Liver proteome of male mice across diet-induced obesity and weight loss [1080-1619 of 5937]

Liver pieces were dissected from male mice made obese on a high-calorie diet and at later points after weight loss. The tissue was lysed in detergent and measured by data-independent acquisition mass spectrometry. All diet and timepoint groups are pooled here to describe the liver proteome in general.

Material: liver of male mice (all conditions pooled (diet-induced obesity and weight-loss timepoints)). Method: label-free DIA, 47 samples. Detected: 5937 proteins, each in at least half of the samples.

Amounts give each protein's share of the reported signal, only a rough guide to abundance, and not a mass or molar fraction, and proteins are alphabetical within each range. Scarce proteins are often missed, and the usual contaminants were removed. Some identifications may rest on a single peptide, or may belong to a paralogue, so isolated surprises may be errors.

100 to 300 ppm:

| gene name | name |
| --- | --- |
| Aacs | Acetoacetyl-CoA synthetase |
| Acnat2 | Acyl-coenzyme A amino acid N-acyltransferase 2 |
| Actn1 | Alpha-actinin-1 |
| Acy1 | Aminoacylase-1 |
| Adrm1 | Proteasomal ubiquitin receptor ADRM1 |
| Agpat3 | 1-acyl-sn-glycerol-3-phosphate acyltransferase gamma |
| Aimp1 | Aminoacyl tRNA synthase complex-interacting multifunctional protein 1 |
| Aldh16a1 | Aldehyde dehydrogenase family 16 member A1 |
| Alyref | THO complex subunit 4 |
| Anp32b | Acidic leucine-rich nuclear phosphoprotein 32 family member B |
| Anpep | Aminopeptidase N |
| Apex1 | DNA repair nuclease/redox regulator APEX1 |
| Apoa4 | Apolipoprotein A-IV |
| Arf5 | ADP-ribosylation factor 5 |
| Arl1 | ADP-ribosylation factor-like protein 1 |
| Arpc1b | Actin-related protein 2/3 complex subunit 1B |
| Arpc2 | Actin-related protein 2/3 complex subunit 2 |
| Aspg | 60 kDa lysophospholipase |
| Atad3a | ATPase family AAA domain-containing protein 3A |
| Atp6v1a | V-type proton ATPase catalytic subunit A |
| Calu | Calumenin |
| Cap1 | Adenylyl cyclase-associated protein 1 |
| Caprin1 | Caprin-1 |
| Ccdc47 | PAT complex subunit CCDC47 |
| Cenpv | Centromere protein V |
| Cept1 | Choline/ethanolaminephosphotransferase 1 |
| Ces1e | Carboxylesterase 1E |
| Clic4 | Chloride intracellular channel protein 4 |
| Cnn3 | Calponin-3 |
| Cope | Coatomer subunit epsilon |
| Cotl1 | Coactosin-like protein |
| Cox7a2 | Cytochrome c oxidase subunit 7A2, mitochondrial |
| Cox7c | Cytochrome c oxidase subunit 7C, mitochondrial |
| Ctnna1 | Catenin alpha-1 |
| Ctsc | Dipeptidyl peptidase 1 |
| Cyp2c38 | Cytochrome P450 2C38 |
| Cyp4a14 | Cytochrome P450 4A14 |
| Ddx17 | Probable ATP-dependent RNA helicase DDX17 |
| Dlg1 | Disks large homolog 1 |
| Dnaja2 | DnaJ homolog subfamily A member 2 |
| Dnaja3 | DnaJ homolog subfamily A member 3, mitochondrial |
| Dnajb11 | DnaJ homolog subfamily B member 11 |
| Dpysl2 | Dihydropyrimidinase-related protein 2 |
| Dync1h1 | Cytoplasmic dynein 1 heavy chain 1 |
| Efhd2 | EF-hand domain-containing protein D2 |
| Egfr | Epidermal growth factor receptor |
| Eif2a | Eukaryotic translation initiation factor 2A |
| Eif2s2 | Eukaryotic translation initiation factor 2 subunit 2 |
| Eif3d | Eukaryotic translation initiation factor 3 subunit D |
| Eif3e | Eukaryotic translation initiation factor 3 subunit E |
| Eif3f | Eukaryotic translation initiation factor 3 subunit F |
| Eif3g | Eukaryotic translation initiation factor 3 subunit G |
| Eif3h | Eukaryotic translation initiation factor 3 subunit H |
| Eif4b | Eukaryotic translation initiation factor 4B |
| Eif5 | Eukaryotic translation initiation factor 5 |
| Elob | Elongin-B |
| Erg28 | Ergosterol biosynthetic protein 28 homolog |
| Erh | Enhancer of rudimentary homolog |
| Fam162a | Protein FAM162A |
| Farsb | Phenylalanine--tRNA ligase beta subunit |
| Fbl | rRNA 2'-O-methyltransferase fibrillarin |
| Fdx1 | Adrenodoxin, mitochondrial |
| Flnb | Filamin-B |
| Gabarapl1 | Gamma-aminobutyric acid receptor-associated protein-like 1 |
| Gda | Guanine deaminase |
| Glrx3 | Glutaredoxin-3 |
| Gnai2 | Guanine nucleotide-binding protein G(i) subunit alpha-2 |
| Gnai3 | Guanine nucleotide-binding protein G(i) subunit alpha-3 |
| Gne | Bifunctional UDP-N-acetylglucosamine 2-epimerase/N-acetylmannosamine kinase |
| Gsdmd | Gasdermin-D |
| Hp | Haptoglobin |
| Hpx | Hemopexin |
| Iars1 | Isoleucine--tRNA ligase, cytoplasmic |
| Ido2 | Indoleamine 2,3-dioxygenase 2 |
| Impa1 | Inositol monophosphatase 1 |
| Irgm1 | Immunity-related GTPase family M protein 1 |
| Itgb1 | Integrin beta-1 |
| Itpa | Inosine triphosphate pyrophosphatase |
| Khsrp | Far upstream element-binding protein 2 |
| Lactb | Serine beta-lactamase-like protein LACTB, mitochondrial |
| Lamp1 | Lysosome-associated membrane glycoprotein 1 |
| Lum | Lumican |
| Mecr | Enoyl-[acyl-carrier-protein] reductase, mitochondrial |
| Memo1 | Protein MEMO1 |
| Mgll | Monoglyceride lipase |
| Mlec | Malectin |
| Mocs3 | Adenylyltransferase and sulfurtransferase MOCS3 |
| Mri1 | Methylthioribose-1-phosphate isomerase |
| Nap1l1 | Nucleosome assembly protein 1-like 1 |
| Nat2 | Arylamine N-acetyltransferase 2 |
| Ndufa1 | NADH dehydrogenase [ubiquinone] 1 alpha subcomplex subunit 1 |
| Ndufa11 | NADH dehydrogenase [ubiquinone] 1 alpha subcomplex subunit 11 |
| Ndufa8 | NADH dehydrogenase [ubiquinone] 1 alpha subcomplex subunit 8 |
| Ndufb3 | NADH dehydrogenase [ubiquinone] 1 beta subcomplex subunit 3 |
| Ndufb6 | NADH dehydrogenase [ubiquinone] 1 beta subcomplex subunit 6 |
| Ndufb8 | NADH dehydrogenase [ubiquinone] 1 beta subcomplex subunit 8, mitochondrial |
| Ndufs6 | NADH dehydrogenase [ubiquinone] iron-sulfur protein 6, mitochondrial |
| Nedd8 | Ubiquitin-like protein NEDD8 |
| Nop56 | Nucleolar protein 56 |
| Ociad2 | OCIA domain-containing protein 2 |
| Ola1 | Obg-like ATPase 1 |
| Osbpl1a | Oxysterol-binding protein-related protein 1 |
| Pafah1b2 | Platelet-activating factor acetylhydrolase IB subunit alpha2 |
| Pctp | Phosphatidylcholine transfer protein |
| Pdcd6 | Programmed cell death protein 6 |
| Pdcd6ip | Programmed cell death 6-interacting protein |
| Pdzk1 | Na(+)/H(+) exchange regulatory cofactor NHE-RF3 |
| Pi4ka | Phosphatidylinositol 4-kinase alpha |
| Plac8 | Placenta-specific gene 8 protein |
| Ppm1a | Protein phosphatase 1A |
| Ppp1ca | Serine/threonine-protein phosphatase PP1-alpha catalytic subunit |
| Ppp2ca | Serine/threonine-protein phosphatase 2A catalytic subunit alpha isoform |
| Prodh2 | Hydroxyproline dehydrogenase |
| Prps1 | Ribose-phosphate pyrophosphokinase 1 |
| Psmc4 | 26S proteasome regulatory subunit 6B |
| Psmd2 | 26S proteasome non-ATPase regulatory subunit 2 |
| Psmd3 | 26S proteasome non-ATPase regulatory subunit 3 |
| Pura | Transcriptional activator protein Pur-alpha |
| Pxmp2 | Peroxisomal membrane protein 2 |
| Q8VE95 | UPF0598 protein C8orf82 homolog |
| Q8WUR0 | Protein C19orf12 homolog |
| Rab10 | Ras-related protein Rab-10 |
| Rabl3 | Rab-like protein 3 |
| Rad23b | UV excision repair protein RAD23 homolog B |
| Ranbp1 | Ran-specific GTPase-activating protein |
| Rapgef2 | Rap guanine nucleotide exchange factor 2 |
| Rbmx | RNA-binding motif protein, X chromosome |
| Rdh10 | Retinol dehydrogenase 10 |
| Rer1 | Protein RER1 |
| Rps15 | Small ribosomal subunit protein uS19 |
| Rsu1 | Ras suppressor protein 1 |
| Rtcb | RNA-splicing ligase RtcB homolog |
| Sacm1l | Phosphatidylinositol-3-phosphatase SAC1 |
| Samm50 | Sorting and assembly machinery component 50 homolog |
| Sec22b | Vesicle-trafficking protein SEC22b |
| Septin7 | Septin-7 |
| Slc35d1 | Nucleotide sugar transporter SLC35D1 |
| Snrpb/Snrpn | Small nuclear ribonucleoprotein-associated protein B |
| Spcs2 | Signal peptidase complex subunit 2 |
| Sptbn1 | Spectrin beta chain, non-erythrocytic 1 |
| Srsf2 | Serine/arginine-rich splicing factor 2 |
| Steap4 | Metalloreductase STEAP4 |
| Stoml2 | Stomatin-like protein 2, mitochondrial |
| Sub1 | Activated RNA polymerase II transcriptional coactivator p15 |
| Tdo2 | Tryptophan 2,3-dioxygenase |
| Tmco1 | Calcium load-activated calcium channel |
| Tmed10 | Transmembrane emp24 domain-containing protein 10 |
| Tmem19 | Transmembrane protein 19 |
| Tmem214 | Transmembrane protein 214 |
| Tmem30a | Cell cycle control protein 50A |
| Tmpo | Lamina-associated polypeptide 2, isoforms alpha/zeta |
| Tpd52l2 | Tumor protein D54 |
| Tpm1 | Tropomyosin alpha-1 chain |
| Tpp2 | Tripeptidyl-peptidase 2 |
| Trim28 | Transcription intermediary factor 1-beta |
| Ttc39c | Tetratricopeptide repeat protein 39C |
| Twf1 | Twinfilin-1 |
| Txnrd2 | Thioredoxin reductase 2, mitochondrial |
| U2af2 | Splicing factor U2AF 65 kDa subunit |
| Ufm1 | Ubiquitin-fold modifier 1 |
| Vps26a | Vacuolar protein sorting-associated protein 26A |
| Wars1 | Tryptophan--tRNA ligase, cytoplasmic |

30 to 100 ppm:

| gene name | description |
| --- | --- |
| Abca6 | ATP-binding cassette sub-family A member 6 |
| Abcc2 | ATP-binding cassette sub-family C member 2 |
| Abcc6 | ATP-binding cassette sub-family C member 6 |
| Abcd2 | ATP-binding cassette sub-family D member 2 |
| Abcf2 | ATP-binding cassette sub-family F member 2 |
| Abcg2 | Broad substrate specificity ATP-binding cassette transporter ABCG2 |
| Ablim2 | Actin-binding LIM protein 2 |
| Abracl | Costars family protein ABRACL |
| Acacb | Acetyl-CoA carboxylase 2 |
| Acnat1 | Acyl-coenzyme A amino acid N-acyltransferase 1 |
| Acot2 | Acyl-coenzyme A thioesterase 2, mitochondrial |
| Acp5 | Tartrate-resistant acid phosphatase type 5 |
| Acp6 | Lysophosphatidic acid phosphatase type 6 |
| Acsf3 | Malonate--CoA ligase ACSF3, mitochondrial |
| Acsl4 | Long-chain-fatty-acid--CoA ligase 4 |
| Acsl6 | Long-chain-fatty-acid--CoA ligase 6 |
| Acsm3 | Acyl-coenzyme A synthetase ACSM3, mitochondrial |
| Actr10 | Actin-related protein 10 |
| Adh4 | All-trans-retinol dehydrogenase [NAD(+)] ADH4 |
| Adi1 | Acireductone dioxygenase |
| Adss2 | Adenylosuccinate synthetase isozyme 2 |
| Alcam | CD166 antigen |
| Aldh3a1 | Aldehyde dehydrogenase, dimeric NADP-preferring |
| Amt | Aminomethyltransferase, mitochondrial |
| Anxa11 | Annexin A11 |
| Ap1b1 | AP-1 complex subunit beta-1 |
| Ap1g1 | AP-1 complex subunit gamma-1 |
| Ap1m1 | AP-1 complex subunit mu-1 |
| Ap2a1 | AP-2 complex subunit alpha-1 |
| Apoc1 | Apolipoprotein C-I |
| Apool | MICOS complex subunit Mic27 |
| Aprt | Adenine phosphoribosyltransferase |
| Aqp1 | Aquaporin-1 |
| Aqp9 | Aquaporin-9 |
| Arf6 | ADP-ribosylation factor 6 |
| Arl8b | ADP-ribosylation factor-like protein 8B |
| Arpc3 | Actin-related protein 2/3 complex subunit 3 |
| Arpc5l | Actin-related protein 2/3 complex subunit 5-like protein |
| Asgr2 | Asialoglycoprotein receptor 2 |
| Asph | Aspartyl/asparaginyl beta-hydroxylase |
| Atad1 | Outer mitochondrial transmembrane helix translocase |
| Atl2 | Atlastin-2 |
| Atl3 | Atlastin-3 |
| Atp11c | Phospholipid-transporting ATPase 11C |
| Atp1b3 | Sodium/potassium-transporting ATPase subunit beta-3 |
| Atp6v1b2 | V-type proton ATPase subunit B, brain isoform |
| Atp6v1e1 | V-type proton ATPase subunit E 1 |
| Azgp1 | Zinc-alpha-2-glycoprotein |
| Baiap2 | BAR/IMD domain-containing adapter protein 2 |
| Bgn | Biglycan |
| Blvra | Biliverdin reductase A |
| Btd | Biotinidase |
| Btf3l4 | Transcription factor BTF3 homolog 4 |
| Bzw1 | eIF5-mimic protein 2 |
| Ca5a | Carbonic anhydrase 5A, mitochondrial |
| Capn1 | Calpain-1 catalytic subunit |
| Capn2 | Calpain-2 catalytic subunit |
| Capns1 | Calpain small subunit 1 |
| Carhsp1 | Calcium-regulated heat stable protein 1 |
| Cars1 | Cysteine--tRNA ligase, cytoplasmic |
| Ccar2 | Cell cycle and apoptosis regulator protein 2 |
| Cct6b | T-complex protein 1 subunit zeta-2 |
| Cdc37 | Hsp90 co-chaperone Cdc37 |
| Cdipt | CDP-diacylglycerol--inositol 3-phosphatidyltransferase |
| Cdv3 | Protein CDV3 |
| Cers2 | Ceramide synthase 2 |
| Cgn | Cingulin |
| Cisd2 | CDGSH iron-sulfur domain-containing protein 2 |
| Ckb | Creatine kinase B-type |
| Cldn3 | Claudin-3 |
| Clic1 | Chloride intracellular channel protein 1 |
| Clint1 | Clathrin interactor 1 |
| Clpp | ATP-dependent Clp protease proteolytic subunit, mitochondrial |
| Clpx | ATP-dependent clpX-like chaperone, mitochondrial |
| Cltb | Clathrin light chain B |
| Cobll1 | Cordon-bleu protein-like 1 |
| Col14a1 | Collagen alpha-1(XIV) chain |
| Col1a1 | Collagen alpha-1(I) chain |
| Col1a2 | Collagen alpha-2(I) chain |
| Col4a2 | Collagen alpha-2(IV) chain |
| Col6a2 | Collagen alpha-2(VI) chain |
| Copg2 | Coatomer subunit gamma-2 |
| Cops7a | COP9 signalosome complex subunit 7a |
| Cops8 | COP9 signalosome complex subunit 8 |
| Copz1 | Coatomer subunit zeta-1 |
| Coq6 | Ubiquinone biosynthesis monooxygenase COQ6, mitochondrial |
| Cp | Ceruloplasmin |
| Cpq | Carboxypeptidase Q |
| Crat | Carnitine O-acetyltransferase |
| Cse1l | Exportin-2 |
| Csnk2b | Casein kinase II subunit beta |
| Ctnnb1 | Catenin beta-1 |
| Ctnnd1 | Catenin delta-1 |
| Ctsh | Pro-cathepsin H |
| Ctss | Cathepsin S |
| Cxadr | Coxsackievirus and adenovirus receptor homolog |
| Cyfip1 | Cytoplasmic FMR1-interacting protein 1 |
| Cyp2c54 | Cytochrome P450 2C54 |
| Cyp7b1 | Cytochrome P450 7B1 |
| Ddc | Aromatic-L-amino-acid decarboxylase |
| Ddx21 | Nucleolar RNA helicase 2 |
| Ddx39a | ATP-dependent RNA helicase DDX39A |
| Ddx5 | Probable ATP-dependent RNA helicase DDX5 |
| Ddx6 | Probable ATP-dependent RNA helicase DDX6 |
| Dera | Deoxyribose-phosphate aldolase |
| Derl1 | Derlin-1 |
| Derl2 | Derlin-2 |
| Dhrs7 | Dehydrogenase/reductase SDR family member 7 |
| Dhrs7b | Dehydrogenase/reductase SDR family member 7B |
| Dhx15 | ATP-dependent RNA helicase DHX15 |
| Dhx9 | ATP-dependent RNA helicase A |
| Dnm2 | Dynamin-2 |
| Dpp3 | Dipeptidyl peptidase 3 |
| Dpp7 | Dipeptidyl peptidase 2 |
| Dynll2 | Dynein light chain 2, cytoplasmic |
| Edf1 | Endothelial differentiation-related factor 1 |
| Eif1ax | Eukaryotic translation initiation factor 1A, X-chromosomal |
| Eif2b5 | Translation initiation factor eIF2B subunit epsilon |
| Eif3i | Eukaryotic translation initiation factor 3 subunit I |
| Eif4e | Eukaryotic translation initiation factor 4E |
| Elavl1 | ELAV-like protein 1 |
| Elovl2 | Very long chain fatty acid elongase 2 |
| Emc1 | ER membrane protein complex subunit 1 |
| Emc2 | ER membrane protein complex subunit 2 |
| Emc3 | ER membrane protein complex subunit 3 |
| Endog | Endonuclease G, mitochondrial |
| Enpep | Glutamyl aminopeptidase |
| Enpp1 | Ectonucleotide pyrophosphatase/phosphodiesterase family member 1 |
| Epb41 | Protein 4.1 |
| Ero1b | ERO1-like protein beta |
| Ethe1 | Persulfide dioxygenase ETHE1, mitochondrial |
| Eva1a | Protein eva-1 homolog A |
| Ewsr1 | RNA-binding protein EWS |
| Fads2 | Acyl-CoA 6-desaturase |
| Farsa | Phenylalanine--tRNA ligase alpha subunit |
| Fbxl22 | F-box and leucine-rich protein 22 |
| Fcgr2 | Low affinity immunoglobulin gamma Fc region receptor II |
| Fggy | FGGY carbohydrate kinase domain-containing protein |
| Fkbp3 | Peptidyl-prolyl cis-trans isomerase FKBP3 |
| Flna | Filamin-A |
| Fndc3a | Fibronectin type-III domain-containing protein 3A |
| Fxn | Frataxin, mitochondrial |
| G3bp1 | Ras GTPase-activating protein-binding protein 1 |
| G6pc1 | Glucose-6-phosphatase catalytic subunit 1 |
| Gars1 | Glycine--tRNA ligase |
| Gart | Trifunctional purine biosynthetic protein adenosine-3 |
| Gcat | 2-amino-3-ketobutyrate coenzyme A ligase, mitochondrial |
| Gck | Hexokinase-4 |
| Get3 | ATPase GET3 |
| Gfer | FAD-linked sulfhydryl oxidase ALR |
| Gfm1 | Elongation factor G, mitochondrial |
| Gfus | GDP-L-fucose synthase |
| Ghitm | Growth hormone-inducible transmembrane protein |
| Gjb1 | Gap junction beta-1 protein |
| Glb1 | Beta-galactosidase |
| Gm2a | Ganglioside GM2 activator |
| Gmppb | Mannose-1-phosphate guanylyltransferase catalytic subunit beta |
| Gmps | GMP synthase [glutamine-hydrolyzing] |
| Gng12 | Guanine nucleotide-binding protein G(I)/G(S)/G(O) subunit gamma-12 |
| Gpam | Glycerol-3-phosphate acyltransferase 1, mitochondrial |
| Gps1 | COP9 signalosome complex subunit 1 |
| Gsn | Gelsolin |
| Gspt1 | Eukaryotic peptide chain release factor GTP-binding subunit ERF3A |
| Gusb | Beta-glucuronidase |
| H1-1 | Histone H1.1 |
| Hacd2 | Very-long-chain (3R)-3-hydroxyacyl-CoA dehydratase 2 |
| Hars1 | Histidine--tRNA ligase, cytoplasmic |
| Hdhd2 | Haloacid dehalogenase-like hydrolase domain-containing protein 2 |
| Hdhd5 | Haloacid dehalogenase-like hydrolase domain-containing 5 |
| Hm13 | Signal peptide peptidase |
| Hmgcs1 | Hydroxymethylglutaryl-CoA synthase, cytoplasmic |
| Hnmt | Histamine N-methyltransferase |
| Hnrnpdl | Heterogeneous nuclear ribonucleoprotein D-like |
| Hnrnpul1 | Heterogeneous nuclear ribonucleoprotein U-like protein 1 |
| Hspg2 | Basement membrane-specific heparan sulfate proteoglycan core protein |
| Hsph1 | Heat shock protein 105 kDa |
| Htatip2 | Protein HTATIP2 |
| Iars2 | Isoleucine--tRNA ligase, mitochondrial |
| Ifitm3 | Interferon-induced transmembrane protein 3 |
| Ighm | Immunoglobulin heavy constant mu |
| Ilk | Scaffold protein ILK |
| Isg15 | Ubiquitin-like protein ISG15 |
| Jchain | Immunoglobulin J chain |
| Klc1 | Kinesin light chain 1 |
| Kng1 | Kininogen-1 |
| L2hgdh | L-2-hydroxyglutarate dehydrogenase, mitochondrial |
| Lars1 | Leucine--tRNA ligase, cytoplasmic |
| Ldah | Lipid droplet-associated hydrolase |
| Letm1 | Mitochondrial proton/calcium exchanger protein |
| Lgals1 | Galectin-1 |
| Lgals3bp | Galectin-3-binding protein |
| Lmnb2 | Lamin-B2 |
| Lonp2 | Lon protease homolog 2, peroxisomal |
| Lsm3 | U6 snRNA-associated Sm-like protein LSm3 |
| Man2b1 | Lysosomal alpha-mannosidase |
| Map2k2 | Dual specificity mitogen-activated protein kinase kinase 2 |
| Map3k6 | Mitogen-activated protein kinase kinase kinase 6 |
| Map4 | Microtubule-associated protein 4 |
| Mapk1 | Mitogen-activated protein kinase 1 |
| Mat2b | Methionine adenosyltransferase 2 subunit beta |
| Mcee | Methylmalonyl-CoA epimerase, mitochondrial |
| Mcfd2 | Multiple coagulation factor deficiency protein 2 homolog |
| Mcm6 | DNA replication licensing factor MCM6 |
| Mia3 | Transport and Golgi organization protein 1 homolog |
| Mrc1 | Macrophage mannose receptor 1 |
| Msn | Moesin |
| Mtcl2 | Microtubule cross-linking factor 2 |
| Mtpn | Myotrophin |
| Mtx1 | Metaxin-1 |
| Mug2 | Murinoglobulin-2 |
| Mydgf | Myeloid-derived growth factor |
| Myg1 | MYG1 exonuclease |
| Myh11 | Myosin-11 |
| Myo18a | Unconventional myosin-XVIIIa |
| Myo1b | Unconventional myosin-Ib |
| Myo1c | Unconventional myosin-Ic |
| Naa50 | N-alpha-acetyltransferase 50 |
| Nags | N-acetylglutamate synthase, mitochondrial |
| Napa | Alpha-soluble NSF attachment protein |
| Nat8f5 | Probable N-acetyltransferase family 8 member 5 |
| Naxd | ATP-dependent (S)-NAD(P)H-hydrate dehydratase |
| Ncln | BOS complex subunit NCLN |
| Ndufa3 | NADH dehydrogenase [ubiquinone] 1 alpha subcomplex subunit 3 |
| Nhlrc3 | NHL repeat-containing protein 3 |
| Nktr | NK-tumor recognition protein |
| Nomo1 | BOS complex subunit NOMO1 |
| Nop58 | Nucleolar protein 58 |
| Npepps | Puromycin-sensitive aminopeptidase |
| Nptn | Neuroplastin |
| Nsfl1c | NSFL1 cofactor p47 |
| Nucb1 | Nucleobindin-1 |
| Nudc | Nuclear migration protein nudC |
| Nudt19 | Acyl-coenzyme A diphosphatase NUDT19 |
| Otub1 | Ubiquitin thioesterase OTUB1 |
| Oxsr1 | Serine/threonine-protein kinase OSR1 |
| P06330 | Ig heavy chain V region AC38 205.12 |
| Pacsin2 | Protein kinase C and casein kinase substrate in neurons protein 2 |
| Pafah1b1 | Platelet-activating factor acetylhydrolase IB subunit beta |
| Pafah2 | Platelet-activating factor acetylhydrolase 2, cytoplasmic |
| Patj | InaD-like protein |
| Pcm1 | Pericentriolar material 1 protein |
| Pcyt1a | Choline-phosphate cytidylyltransferase A |
| Pdap1 | 28 kDa heat- and acid-stable phosphoprotein |
| Pdhx | Pyruvate dehydrogenase protein X component, mitochondrial |
| Pdlim1 | PDZ and LIM domain protein 1 |
| Pdlim5 | PDZ and LIM domain protein 5 |
| Pepd | Xaa-Pro dipeptidase |
| Pgp | Glycerol-3-phosphate phosphatase |
| Pgrmc2 | Membrane-associated progesterone receptor component 2 |
| Phpt1 | 14 kDa phosphohistidine phosphatase |
| Picalm | Phosphatidylinositol-binding clathrin assembly protein |
| Plaa | Phospholipase A-2-activating protein |
| Plg | Plasminogen |
| Plin2 | Perilipin-2 |
| Plin3 | Perilipin-3 |
| Pmpca | Mitochondrial-processing peptidase subunit alpha |
| Poldip2 | Polymerase delta-interacting protein 2 |
| Ppcs | Phosphopantothenate--cysteine ligase |
| Ppif | Peptidyl-prolyl cis-trans isomerase F, mitochondrial |
| Ppm1b | Protein phosphatase 1B |
| Ppp1r7 | Protein phosphatase 1 regulatory subunit 7 |
| Prepl | Prolyl endopeptidase-like |
| Prkar1a | cAMP-dependent protein kinase type I-alpha regulatory subunit |
| Prpf19 | Pre-mRNA-processing factor 19 |
| Prxl2a | Peroxiredoxin-like 2A |
| Psmb8 | Proteasome subunit beta type-8 |
| Psmd1 | 26S proteasome non-ATPase regulatory subunit 1 |
| Psmd9 | 26S proteasome non-ATPase regulatory subunit 9 |
| Ptbp3 | Polypyrimidine tract-binding protein 3 |
| Ptges3 | Prostaglandin E synthase 3 |
| Ptpa | Serine/threonine-protein phosphatase 2A activator |
| Ptrh2 | Peptidyl-tRNA hydrolase 2, mitochondrial |
| Pygb | Glycogen phosphorylase, brain form |
| Qars1 | Glutamine--tRNA ligase |
| Qki | KH domain-containing RNA-binding protein QKI |
| Rab6a | Ras-related protein Rab-6A |
| Rac1 | Ras-related C3 botulinum toxin substrate 1 |
| Rad23a | UV excision repair protein RAD23 homolog A |
| Rangap1 | Ran GTPase-activating protein 1 |
| Rmdn1 | Regulator of microtubule dynamics protein 1 |
| Rmdn2 | Regulator of microtubule dynamics protein 2 |
| Rmdn3 | Regulator of microtubule dynamics protein 3 |
| Rnpep | Aminopeptidase B |
| Rpl36a | Large ribosomal subunit protein eL42 |
| Rps27 | Small ribosomal subunit protein eS27 |
| Rtn3 | Reticulon-3 |
| Rtn4 | Reticulon-4 |
| RTRAF | RNA transcription, translation and transport factor protein |
| S100a13 | Protein S100-A13 |
| Samhd1 | Deoxynucleoside triphosphate triphosphohydrolase SAMHD1 |
| Sarnp | SAP domain-containing ribonucleoprotein |
| Sbds | Ribosome maturation protein SBDS |
| Scly | Selenocysteine lyase |
| Scpep1 | Retinoid-inducible serine carboxypeptidase |
| Scrn2 | Secernin-2 |
| Sec13 | Protein SEC13 homolog |
| Sec24a | Protein transport protein Sec24A |
| Sec63 | Translocation protein SEC63 homolog |
| Selenoo | Protein adenylyltransferase SelO, mitochondrial |
| Sephs1 | Selenide, water dikinase 1 |
| Septin2 | Septin-2 |
| Septin9 | Septin-9 |
| Serpina1d | Alpha-1-antitrypsin 1-4 |
| Serpina3k | Serine protease inhibitor A3K |
| Serpinb6 | Serpin B6 |
| Set | Protein SET |
| Sf3b3 | Splicing factor 3B subunit 3 |
| Sgpl1 | Sphingosine-1-phosphate lyase 1 |
| Slc16a1 | Monocarboxylate transporter 1 |
| Slc22a1 | Solute carrier family 22 member 1 |
| Slc22a27 | Solute carrier family 22 member 27 |
| Slc25a21 | Mitochondrial 2-oxodicarboxylate carrier |
| Slco1a1 | Solute carrier organic anion transporter family member 1A1 |
| Sms | Spermine synthase |
| Smu1 | WD40 repeat-containing protein SMU1 |
| Snrnp200 | U5 small nuclear ribonucleoprotein 200 kDa helicase |
| Snrnp70 | U1 small nuclear ribonucleoprotein 70 kDa |
| Snrpd2 | Small nuclear ribonucleoprotein Sm D2 |
| Snrpe | Small nuclear ribonucleoprotein E |
| Sntb1 | Beta-1-syntrophin |
| Snx1 | Sorting nexin-1 |
| Snx2 | Sorting nexin-2 |
| Snx5 | Sorting nexin-5 |
| Soat2 | Sterol O-acyltransferase 2 |
| Sorbs2 | Sorbin and SH3 domain-containing protein 2 |
| Spryd4 | SPRY domain-containing protein 4 |
| Sri | Sorcin |
| Srp54 | Signal recognition particle subunit SRP54 |
| Srsf4 | Serine/arginine-rich splicing factor 4 |
| Ssb | Lupus La protein homolog |
| Stard5 | StAR-related lipid transfer protein 5 |
| Stat1 | Signal transducer and activator of transcription 1 |
| Strap | Serine-threonine kinase receptor-associated protein |
| Stt3b | Dolichyl-diphosphooligosaccharide--protein glycosyltransferase subunit STT3B |
| Sumf1 | Formylglycine-generating enzyme |
| Synj2bp | Synaptojanin-2-binding protein |
| Tbca | Tubulin-specific chaperone A |
| Tbcel | Tubulin-specific chaperone cofactor E-like protein |
| Thrap3 | Thyroid hormone receptor-associated protein 3 |
| Timm17b | Mitochondrial import inner membrane translocase subunit Tim17-B |
| Timm23 | Mitochondrial import inner membrane translocase subunit Tim23 |
| Timm44 | Mitochondrial import inner membrane translocase subunit TIM44 |
| Timm50 | Mitochondrial import inner membrane translocase subunit TIM50 |
| Tmed4 | Transmembrane emp24 domain-containing protein 4 |
| Tmem109 | Voltage-gated monoatomic cation channel TMEM109 |
| Tmem167a | Protein kish-A |
| Tmem97 | Sigma intracellular receptor 2 |
| Tmx2 | Thioredoxin-related transmembrane protein 2 |
| Tomm40 | Mitochondrial import receptor subunit TOM40 homolog |
| Tomm70 | Mitochondrial import receptor subunit TOM70 |
| Tor1aip2 | Torsin-1A-interacting protein 2 |
| Tpm4 | Tropomyosin alpha-4 chain |
| Tra2b | Transformer-2 protein homolog beta |
| Tram1 | Translocating chain-associated membrane protein 1 |
| Trmt2a | tRNA (uracil-5-)-methyltransferase homolog A |
| Tsn | Translin |
| Tspo | Translocator protein |
| Ttc39a | Tetratricopeptide repeat protein 39A |
| Ttn | Titin |
| Tubal3 | Tubulin alpha chain-like 3 |
| Txn2 | Thioredoxin, mitochondrial |
| Txndc12 | Thioredoxin domain-containing protein 12 |
| Txndc17 | Thioredoxin domain-containing protein 17 |
| U2surp | U2 snRNP-associated SURP motif-containing protein |
| Ube2k | Ubiquitin-conjugating enzyme E2 K |
| Ubr4 | E3 ubiquitin-protein ligase UBR4 |
| Ufc1 | Ubiquitin-fold modifier-conjugating enzyme 1 |
| Ufd1 | Ubiquitin recognition factor in ER-associated degradation protein 1 |
| Upb1 | Beta-ureidopropionase |
| Urod | Uroporphyrinogen decarboxylase |
| Vamp8 | Vesicle-associated membrane protein 8 |
| Vat1 | Synaptic vesicle membrane protein VAT-1 homolog |
| Vkorc1l1 | Vitamin K epoxide reductase complex subunit 1-like protein 1 |
| Vps29 | Vacuolar protein sorting-associated protein 29 |
| Vtn | Vitronectin |
| Vwa5a | von Willebrand factor A domain-containing protein 5A |
| Wbp2 | WW domain-binding protein 2 |
| Zfyve21 | Zinc finger FYVE domain-containing protein 21 |